# TG 18:1_40:3

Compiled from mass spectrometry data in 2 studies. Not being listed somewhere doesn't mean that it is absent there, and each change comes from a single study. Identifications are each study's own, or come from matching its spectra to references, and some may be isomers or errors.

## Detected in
liver (Mus musculus) — 1 study
liver tumor (Mus musculus) — 1 study

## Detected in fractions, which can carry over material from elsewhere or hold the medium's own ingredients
SH-SY5Y cells, endolysosomes (Homo sapiens) — 1 study

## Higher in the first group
liver of adult male C57BL/6N mice; high fat diet vs control diet, both PBS injected: 6.9-fold (n=4)